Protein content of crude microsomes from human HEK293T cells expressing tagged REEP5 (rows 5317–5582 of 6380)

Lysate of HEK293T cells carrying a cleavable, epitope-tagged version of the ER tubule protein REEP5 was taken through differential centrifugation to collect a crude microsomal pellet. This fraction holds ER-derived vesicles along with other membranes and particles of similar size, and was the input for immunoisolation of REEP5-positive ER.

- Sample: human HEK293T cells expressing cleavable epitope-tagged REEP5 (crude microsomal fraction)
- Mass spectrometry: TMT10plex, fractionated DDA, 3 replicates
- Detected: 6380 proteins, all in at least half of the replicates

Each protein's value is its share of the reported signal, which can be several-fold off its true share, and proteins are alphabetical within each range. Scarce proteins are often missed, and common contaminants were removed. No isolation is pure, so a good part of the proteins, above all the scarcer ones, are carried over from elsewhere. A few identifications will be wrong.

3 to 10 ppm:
- AAMDC, Mth938 domain-containing protein	annotated in: cytoplasm
- ABAT, 4-aminobutyrate aminotransferase, mitochondrial	annotated in: mitochondrion
- ACADS, Short-chain specific acyl-CoA dehydrogenase, mitochondrial	annotated in: mitochondrion
- ACOT13, Acyl-coenzyme A thioesterase 13	annotated in: cytoplasm and cytosol
- ACOX3, Peroxisomal acyl-coenzyme A oxidase 3	annotated in: peroxisome
- ADARB1, Double-stranded RNA-specific editase 1	annotated in: nucleus and nucleolus
- ADGRL3, Adhesion G protein-coupled receptor L3	annotated in: cell membrane and postsynaptic cell membrane
- AKR1A1, Aldo-keto reductase family 1 member A1	annotated in: cytoplasm and cytosol
- ALS2, Alsin
- AMMECR1L, AMMECR1-like protein
- ANAPC4, Anaphase-promoting complex subunit 4	annotated in: nucleus
- ANKRD40, Ankyrin repeat domain-containing protein 40
- ARHGAP10, Rho GTPase-activating protein 10	annotated in: cytoplasm and perinuclear region
- ARID3B, AT-rich interactive domain-containing protein 3B	annotated in: nucleus
- ARNT, Aryl hydrocarbon receptor nuclear translocator	annotated in: nucleus
- ASXL1, Polycomb group protein ASXL1	annotated in: nucleus
- BABAM1, BRISC and BRCA1-A complex member 1	annotated in: cytoplasm and nucleus
- BFAR, Bifunctional apoptosis regulator	annotated in: endoplasmic reticulum
- BICD1, Protein bicaudal D homolog 1	annotated in: Golgi
- BIRC5, Baculoviral IAP repeat-containing protein 5	annotated in: cytoplasm and nucleus
- BLOC1S4, Biogenesis of lysosome-related organelles complex 1 subunit 4	annotated in: cytoplasm
- BLTP1, Bridge-like lipid transfer protein family member 1	annotated in: cell membrane and endoplasmic reticulum
- BMPR1B, Bone morphogenetic protein receptor type-1B	annotated in: cell membrane
- BTBD9, BTB/POZ domain-containing protein 9
- C1orf43, Protein C1orf43	annotated in: membrane and Golgi
- CAMK1, Calcium/calmodulin-dependent protein kinase type 1	annotated in: cytoplasm and nucleus
- CARMIL1, F-actin-uncapping protein LRRC16A	annotated in: cytoplasm and cytoskeleton
- CASKIN2, Caskin-2	annotated in: cytoplasm
- CASP7, Caspase-7	annotated in: cytoplasm and cytosol
- CCDC88C, Protein Daple	annotated in: cytoplasm and cell junction
- CCHCR1, Coiled-coil alpha-helical rod protein 1	annotated in: cytoplasm and nucleus
- CCNY, Cyclin-Y	annotated in: cell membrane and nucleus
- CENPQ, Centromere protein Q	annotated in: nucleus and chromosome
- CEP112, Centrosomal protein of 112 kDa	annotated in: cytoplasm and cytoskeleton
- CHMP2B, Charged multivesicular body protein 2b	annotated in: cytoplasm and cytosol
- CIAO1, Probable cytosolic iron-sulfur protein assembly protein CIAO1	annotated in: cytoplasm
- CIZ1, Cip1-interacting zinc finger protein	annotated in: nucleus
- CKAP2L, Cytoskeleton-associated protein 2-like	annotated in: cytoplasm and cytoskeleton
- CLCN6, H(+)/Cl(-) exchange transporter 6	annotated in: late endosome membrane
- CLEC16A, Protein CLEC16A	annotated in: endosome membrane and lysosome
- COL14A1, Collagen alpha-1(XIV) chain	annotated in: secreted and extracellular space
- COQ5, 2-methoxy-6-polyprenyl-1,4-benzoquinol methylase, mitochondrial	annotated in: mitochondrion
- CRACD, Capping protein-inhibiting regulator of actin dynamics	annotated in: cytoplasm and cytosol
- CYB5R4, Cytochrome b5 reductase 4	annotated in: endoplasmic reticulum
- CYP2J2, Cytochrome P450 2J2	annotated in: endoplasmic reticulum and microsome membrane
- CYTH1, Cytohesin-1	annotated in: cell membrane and cytoplasm
- DAPK3, Death-associated protein kinase 3	annotated in: nucleus and pml body
- DARS2, Aspartate--tRNA ligase, mitochondrial	annotated in: mitochondrion
- DDHD1, Phospholipase DDHD1	annotated in: cytoplasm
- DGKZ, Diacylglycerol kinase zeta	annotated in: nucleus and cytoplasm
- DHX35, Probable ATP-dependent RNA helicase DHX35
- DLG3, Disks large homolog 3
- DNAJC14, DnaJ homolog subfamily C member 14	annotated in: endoplasmic reticulum
- DPP8, Dipeptidyl peptidase 8	annotated in: cytoplasm
- DPY19L4, Probable C-mannosyltransferase DPY19L4	annotated in: membrane
- DSN1, Kinetochore-associated protein DSN1 homolog	annotated in: nucleus and chromosome
- DUS2, tRNA-dihydrouridine(20) synthase [NAD(P)+]-like	annotated in: cytoplasm and endoplasmic reticulum
- DYNC1LI2, Cytoplasmic dynein 1 light intermediate chain 2	annotated in: cytoplasm and cytoskeleton
- E2F3, Transcription factor E2F3	annotated in: nucleus
- E2F6, Transcription factor E2F6	annotated in: nucleus
- EEFSEC, Selenocysteine-specific elongation factor	annotated in: cytoplasm and nucleus
- ERCC6, DNA excision repair protein ERCC-6	annotated in: nucleus and chromosome
- ERICH1, Glutamate-rich protein 1
- ESCO2, N-acetyltransferase ESCO2	annotated in: nucleus and chromosome
- EXOC3, Exocyst complex component 3	annotated in: cytoplasm and perinuclear region
- FAM171A1, Protein FAM171A1	annotated in: cell membrane
- FAM204A, Protein FAM204A
- FBN1, Fibrillin-1	annotated in: secreted and extracellular space
- FBRS, Probable fibrosin-1
- FCSK, L-fucose kinase
- FNTB, Protein farnesyltransferase subunit beta
- FOXP4, Forkhead box protein P4	annotated in: nucleus
- FURIN, Furin	annotated in: Golgi and cell membrane
- FZD3, Frizzled-3	annotated in: membrane and cell membrane
- GALK2, N-acetylgalactosamine kinase
- GALNT7, N-acetylgalactosaminyltransferase 7	annotated in: Golgi
- GGA3, ADP-ribosylation factor-binding protein GGA3	annotated in: Golgi and endosome membrane
- GIT2, ARF GTPase-activating protein GIT2
- GK, Glycerol kinase	annotated in: mitochondrion and nucleus
- GMIP, GEM-interacting protein
- GNL1, Guanine nucleotide-binding protein-like 1
- GOLGA1, Golgin subfamily A member 1	annotated in: Golgi and cytoplasmic vesicle
- GOLPH3, Golgi phosphoprotein 3	annotated in: Golgi and mitochondrion
- GPRIN3, G protein-regulated inducer of neurite outgrowth 3
- GRK5, G protein-coupled receptor kinase 5	annotated in: cytoplasm and nucleus
- GTSE1, G2 and S phase-expressed protein 1	annotated in: cytoplasm and cytoskeleton
- HDAC4, Histone deacetylase 4	annotated in: nucleus and cytoplasm
- HEATR5A, HEAT repeat-containing protein 5A
- HECTD3, E3 ubiquitin-protein ligase HECTD3	annotated in: cytoplasm and perinuclear region
- HEXIM2, Protein HEXIM2	annotated in: nucleus
- HMGN1, Non-histone chromosomal protein HMG-14	annotated in: nucleus and cytoplasm
- HPS3, BLOC-2 complex member HPS3	annotated in: cytoplasm and cytosol
- HSF1, Heat shock factor protein 1	annotated in: nucleus and cytoplasm
- HSPBAP1, HSPB1-associated protein 1	annotated in: cytoplasm
- IBA57, Iron-sulfur cluster assembly factor IBA57, mitochondrial	annotated in: mitochondrion
- IFNAR1, Interferon alpha/beta receptor 1	annotated in: cell membrane and late endosome
- IGBP1, Immunoglobulin-binding protein 1	annotated in: cytoplasm
- ILDR2, Immunoglobulin-like domain-containing receptor 2	annotated in: endoplasmic reticulum and cell junction
- IMPA1, Inositol monophosphatase 1	annotated in: cytoplasm
- ING1, Inhibitor of growth protein 1	annotated in: nucleus
- INO80D, INO80 complex subunit D	annotated in: nucleus
- IRAK1, Interleukin-1 receptor-associated kinase 1	annotated in: cytoplasm and nucleus
- IRF2BP2, Interferon regulatory factor 2-binding protein 2	annotated in: cytoplasm and nucleus
- IRS2, Insulin receptor substrate 2	annotated in: cytoplasm and cytosol
- ISCA2, Iron-sulfur cluster assembly 2 homolog, mitochondrial	annotated in: mitochondrion
- ITPK1, Inositol-tetrakisphosphate 1-kinase
- ITPRIPL1, Inositol 1,4,5-trisphosphate receptor-interacting protein-like 1	annotated in: cell membrane
- IWS1, Protein IWS1 homolog	annotated in: nucleus
- KANSL3, KAT8 regulatory NSL complex subunit 3	annotated in: nucleus and mitochondrion
- KDM5B, Lysine-specific demethylase 5B	annotated in: nucleus
- KIF18B, Kinesin-like protein KIF18B	annotated in: nucleus and cytoplasm
- KIFAP3, Kinesin-associated protein 3
- KLRG2, Killer cell lectin-like receptor subfamily G member 2	annotated in: membrane
- LPIN2, Phosphatidate phosphatase LPIN2	annotated in: nucleus and cytoplasm
- LRCH1, Leucine-rich repeat and calponin homology domain-containing protein 1	annotated in: cytoplasm
- LRIF1, Ligand-dependent nuclear receptor-interacting factor 1	annotated in: chromosome and nucleus
- LRP6, Low-density lipoprotein receptor-related protein 6	annotated in: cell membrane and endoplasmic reticulum
- LRWD1, Leucine-rich repeat and WD repeat-containing protein 1	annotated in: nucleus and chromosome
- LTBP1, Latent-transforming growth factor beta-binding protein 1	annotated in: secreted and extracellular space
- MAGI1, Membrane-associated guanylate kinase, WW and PDZ domain-containing protein 1	annotated in: cell junction and tight junction
- MAP2K4, Dual specificity mitogen-activated protein kinase kinase 4	annotated in: cytoplasm and nucleus
- MARS2, Methionine--tRNA ligase, mitochondrial	annotated in: mitochondrion
- MBTPS1, Membrane-bound transcription factor site-1 protease	annotated in: endoplasmic reticulum and Golgi
- MCAT, Malonyl-CoA-acyl carrier protein transacylase, mitochondrial	annotated in: mitochondrion
- MCC, Colorectal mutant cancer protein	annotated in: cell membrane and cell projection
- MCFD2, Multiple coagulation factor deficiency protein 2	annotated in: endoplasmic reticulum and Golgi
- MECOM, Histone-lysine N-methyltransferase MECOM	annotated in: nucleus and cytoplasm
- MEIS1, Homeobox protein Meis1	annotated in: nucleus
- MFGE8, Lactadherin	annotated in: membrane and secreted
- MIEN1, Migration and invasion enhancer 1	annotated in: cytoplasm and cytosol
- MIGA1, Mitoguardin 1	annotated in: mitochondrion
- MLXIP, MLX-interacting protein	annotated in: cytoplasm and nucleus
- MPV17L2, Mpv17-like protein 2	annotated in: membrane and mitochondrion
- MRPL13, Large ribosomal subunit protein uL13m	annotated in: mitochondrion
- MRPL50, Large ribosomal subunit protein mL50	annotated in: mitochondrion
- MRPS33, Small ribosomal subunit protein mS33	annotated in: mitochondrion
- MTFR2, Mitochondrial fission regulator 2	annotated in: mitochondrion
- MTHFS, 5-formyltetrahydrofolate cyclo-ligase	annotated in: cytoplasm
- MTRR, Methionine synthase reductase	annotated in: cytoplasm
- MYCBP, c-Myc-binding protein	annotated in: cytoplasm and nucleus
- MYOF, Myoferlin	annotated in: cell membrane and nucleus
- N4BP1, NEDD4-binding protein 1	annotated in: cytoplasm and cytosol
- NAGK, N-acetyl-D-glucosamine kinase
- NAXE, NAD(P)H-hydrate epimerase	annotated in: mitochondrion and secreted
- NBPF10, NBPF family member NBPF10	annotated in: cytoplasm
- NDFIP1, NEDD4 family-interacting protein 1	annotated in: endosome membrane and Golgi
- NDST2, Bifunctional heparan sulfate N-deacetylase/N-sulfotransferase 2	annotated in: Golgi
- NEDD8, Ubiquitin-like protein NEDD8	annotated in: nucleus
- NFAT5, Nuclear factor of activated T-cells 5	annotated in: nucleus and cytoplasm
- NFX1, Transcriptional repressor NF-X1	annotated in: nucleus
- NINL, Ninein-like protein	annotated in: cytoplasm and cytoskeleton
- NKTR, NK-tumor recognition protein	annotated in: cell membrane
- NME7, Nucleoside diphosphate kinase homolog 7	annotated in: cytoplasm and cytoskeleton
- NQO1, NAD(P)H dehydrogenase [quinone] 1	annotated in: cytoplasm and cytosol
- NR2F1, COUP transcription factor 1	annotated in: nucleus
- NTHL1, Endonuclease III-like protein 1	annotated in: nucleus and mitochondrion
- NUDT16, U8 snoRNA-decapping enzyme	annotated in: nucleus and nucleoplasm
- NUFIP2, FMR1-interacting protein NUFIP2	annotated in: nucleus and cytoplasm
- NUS1, Dehydrodolichyl diphosphate synthase complex subunit NUS1	annotated in: endoplasmic reticulum
- NXN, Nucleoredoxin	annotated in: cytoplasm and cytosol
- ODF2L, Protein BCAP	annotated in: cytoplasm and cytoskeleton
- OPTN, Optineurin	annotated in: cytoplasm and perinuclear region
- ORMDL2, ORM1-like protein 2	annotated in: endoplasmic reticulum
- OSBP2, Oxysterol-binding protein 2	annotated in: membrane and cytoplasmic vesicle
- OSER1, Oxidative stress-responsive serine-rich protein 1
- PALM, Paralemmin-1	annotated in: cell membrane and cell projection
- PALM3, Paralemmin-3	annotated in: cytoplasm and cell membrane
- PARG, Poly(ADP-ribose) glycohydrolase	annotated in: nucleus and cytoplasm
- PDCD7, Programmed cell death protein 7	annotated in: nucleus
- PGM2L1, Glucose 1,6-bisphosphate synthase	annotated in: cytoplasm and cytosol
- PHF12, PHD finger protein 12	annotated in: nucleus
- PHF21A, PHD finger protein 21A	annotated in: nucleus
- PHLDB3, Pleckstrin homology-like domain family B member 3
- PIGP, Phosphatidylinositol N-acetylglucosaminyltransferase subunit P	annotated in: membrane
- PLCD1, 1-phosphatidylinositol 4,5-bisphosphate phosphodiesterase delta-1
- PLEKHG1, Pleckstrin homology domain-containing family G member 1
- PLXNA3, Plexin-A3	annotated in: cell membrane
- PNMA2, Paraneoplastic antigen Ma2	annotated in: nucleus and nucleolus
- PNPLA2, Patatin-like phospholipase domain-containing protein 2	annotated in: lipid droplet and cell membrane
- POLG2, DNA polymerase subunit gamma-2	annotated in: mitochondrion
- PPM1E, Protein phosphatase 1E	annotated in: nucleus and cytoplasm
- PRELID3B, PRELI domain containing protein 3B
- PRR14, Proline-rich protein 14	annotated in: chromosome and nucleus
- PRXL2C, Peroxiredoxin-like 2C
- PTCH1, Protein patched homolog 1	annotated in: cell membrane
- PTPRJ, Receptor-type tyrosine-protein phosphatase eta	annotated in: cell membrane and cell projection
- PTRHD1, Putative peptidyl-tRNA hydrolase PTRHD1
- PUSL1, tRNA pseudouridine synthase-like 1
- QTRT1, Queuine tRNA-ribosyltransferase catalytic subunit 1	annotated in: cytoplasm and mitochondrion
- RAD54B, DNA repair and recombination protein RAD54B	annotated in: nucleus
- RALGAPA2, Ral GTPase-activating protein subunit alpha-2	annotated in: cytoplasm
- RAP2A, Ras-related protein Rap-2a	annotated in: midbody and cell projection
- RAP2C, Ras-related protein Rap-2c	annotated in: cytoplasm and recycling endosome membrane
- RASA1, Ras GTPase-activating protein 1	annotated in: cytoplasm
- RASSF1, Ras association domain-containing protein 1	annotated in: cytoplasm and cytoskeleton
- RBX1, E3 ubiquitin-protein ligase RBX1	annotated in: cytoplasm and nucleus
- RCE1, CAAX prenyl protease 2	annotated in: endoplasmic reticulum
- RELT, Tumor necrosis factor receptor superfamily member 19L	annotated in: cell membrane and cytoplasm
- RETREG1, Reticulophagy regulator 1	annotated in: Golgi and endoplasmic reticulum
- RETREG2, Reticulophagy regulator 2	annotated in: endoplasmic reticulum
- RICTOR, Rapamycin-insensitive companion of mTOR	annotated in: cell membrane and endoplasmic reticulum
- RNF168, E3 ubiquitin-protein ligase RNF168	annotated in: nucleus
- RSF1, Remodeling and spacing factor 1	annotated in: nucleus
- SASH1, SAM and SH3 domain-containing protein 1	annotated in: cytoplasm
- SBNO1, Protein strawberry notch homolog 1	annotated in: nucleus
- SH3D19, SH3 domain-containing protein 19	annotated in: cytoplasm and nucleus
- SHQ1, Protein SHQ1 homolog	annotated in: cytoplasm and cytosol
- SLC23A2, Solute carrier family 23 member 2	annotated in: cell membrane
- SLC30A6, Zinc transporter 6	annotated in: Golgi
- SLC30A9, Proton-coupled zinc antiporter SLC30A9, mitochondrial	annotated in: mitochondrion and nucleus
- SLC41A1, Solute carrier family 41 member 1	annotated in: cell membrane and basolateral cell membrane
- SLC45A4, Solute carrier family 45 member 4	annotated in: membrane
- SMYD4, Protein-lysine N-methyltransferase SMYD4	annotated in: nucleus and cytoplasm
- SNF8, Vacuolar-sorting protein SNF8	annotated in: cytoplasm and endosome membrane
- SNIP1, Smad nuclear-interacting protein 1	annotated in: nucleus
- SNRPB, Small nuclear ribonucleoprotein-associated proteins B and B'	annotated in: cytoplasm and cytosol
- SOWAHC, Ankyrin repeat domain-containing protein SOWAHC
- SPATA20, Spermatogenesis-associated protein 20	annotated in: secreted
- SPIDR, DNA repair-scaffolding protein	annotated in: nucleus
- SSBP4, Single-stranded DNA-binding protein 4	annotated in: nucleus
- STYX, Serine/threonine/tyrosine-interacting protein	annotated in: nucleus and cytoplasm
- SUOX, Sulfite oxidase, mitochondrial	annotated in: mitochondrion
- SURF1, Surfeit locus protein 1	annotated in: mitochondrion
- TAF10, Transcription initiation factor TFIID subunit 10	annotated in: nucleus
- TAF5, Transcription initiation factor TFIID subunit 5	annotated in: nucleus
- TBC1D10A, TBC1 domain family member 10A	annotated in: cell projection and microvillus
- TCTN2, Tectonic-2	annotated in: membrane and cytoplasm
- TCTN3, Tectonic-3	annotated in: membrane
- TEX30, Testis-expressed protein 30
- THTPA, Thiamine-triphosphatase	annotated in: cytoplasm
- TLCD1, TLC domain-containing protein 1	annotated in: cell membrane
- TMEM68, DGAT1/2-independent enzyme synthesizing storage lipids	annotated in: endoplasmic reticulum
- TNIP1, TNFAIP3-interacting protein 1	annotated in: cytoplasm and nucleus
- TRAF2, TNF receptor-associated factor 2	annotated in: cytoplasm
- TRIM3, Tripartite motif-containing protein 3	annotated in: cytoplasm and early endosome
- TRMT13, tRNA:m(4)X modification enzyme TRM13 homolog
- TRMT61B, tRNA (adenine(58)-N(1))-methyltransferase, mitochondrial	annotated in: mitochondrion
- TSC22D3, TSC22 domain family protein 3	annotated in: cytoplasm and nucleus
- TSPAN6, Tetraspanin-6	annotated in: membrane
- UBE2H, Ubiquitin-conjugating enzyme E2 H
- UBN1, Ubinuclein-1	annotated in: nucleus and nucleoplasm
- UBXN2A, UBX domain-containing protein 2A	annotated in: Golgi and endoplasmic reticulum
- UHRF2, E3 ubiquitin-protein ligase UHRF2	annotated in: nucleus and chromosome
- UROD, Uroporphyrinogen decarboxylase	annotated in: cytoplasm and cytosol
- VAV2, Guanine nucleotide exchange factor VAV2
- VCAN, Versican core protein	annotated in: secreted and extracellular space
- WDR13, WD repeat-containing protein 13	annotated in: nucleus
- WDR41, WD repeat-containing protein 41	annotated in: cytoplasm
- WRN, Bifunctional 3'-5' exonuclease/ATP-dependent helicase WRN	annotated in: nucleus and nucleolus
- YOD1, Ubiquitin thioesterase OTU1	annotated in: cytoplasm
- YY1AP1, YY1-associated protein 1	annotated in: cytoplasm and nucleus
- ZBED4, Zinc finger BED domain-containing protein 4	annotated in: nucleus and cytoplasm
- ZBTB10, Zinc finger and BTB domain-containing protein 10	annotated in: nucleus
- ZBTB40, Zinc finger and BTB domain-containing protein 40	annotated in: nucleus
- ZBTB43, Zinc finger and BTB domain-containing protein 43	annotated in: nucleus
- ZC3HAV1L, Zinc finger CCCH-type antiviral protein 1-like
- ZDHHC20, Palmitoyltransferase ZDHHC20	annotated in: Golgi and cell membrane
- ZGPAT, Zinc finger CCCH-type with G patch domain-containing protein	annotated in: nucleus
- ZKSCAN8, Zinc finger protein with KRAB and SCAN domains 8	annotated in: nucleus
- ZMYM6, Zinc finger MYM-type protein 6	annotated in: nucleus
- ZNF12, Zinc finger protein 12	annotated in: nucleus
- ZNF184, Zinc finger protein 184	annotated in: nucleus
- ZNF235, Zinc finger protein 235	annotated in: nucleus
- ZNF362, Zinc finger protein 362	annotated in: nucleus
- ZNF773, Zinc finger protein 773	annotated in: nucleus
- ZSCAN25, Zinc finger and SCAN domain-containing protein 25	annotated in: nucleus